## CHLRE_12g553250v5 – Phosphofructokinase domain-containing protein, Chlamydomonas reinhardtii

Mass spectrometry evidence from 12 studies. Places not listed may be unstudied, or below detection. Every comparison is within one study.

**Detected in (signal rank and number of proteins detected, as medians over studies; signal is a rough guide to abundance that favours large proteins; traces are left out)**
* cultured cells  rank 1100 of 2700 (10 studies, middle half 760 to 1200)

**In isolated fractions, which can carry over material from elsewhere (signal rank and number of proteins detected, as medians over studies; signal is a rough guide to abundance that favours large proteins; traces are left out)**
* cultured cells, nucleus  rank 15 of 460 (1 study)

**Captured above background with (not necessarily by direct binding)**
* anti-HA pull-downs of plastid ribosomes (uL5c-HA) from Chlamydomonas reinhardtii CC-1690 cells vs anti-HA pull-downs from Chlamydomonas reinhardtii CC-1690 cells without HA-tagged protein | uL5c-HA pull-down vs untagged control, both after 15 min at 40 °C | 7.5× (n=3)